Rhizobium favelukesii rplN, 50S ribosomal protein L14 [W6RSH3]

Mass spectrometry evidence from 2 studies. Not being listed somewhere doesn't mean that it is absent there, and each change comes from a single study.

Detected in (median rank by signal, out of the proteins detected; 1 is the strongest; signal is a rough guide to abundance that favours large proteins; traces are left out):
- cultured cells; no. 120 of 3300 (1 study)

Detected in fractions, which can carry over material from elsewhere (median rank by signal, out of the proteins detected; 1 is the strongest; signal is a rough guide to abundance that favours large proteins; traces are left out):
- cultured cells, membranes; no. 36 of 2800 (1 study)
- cultured cells, cytosol; no. 280 of 1800 (1 study)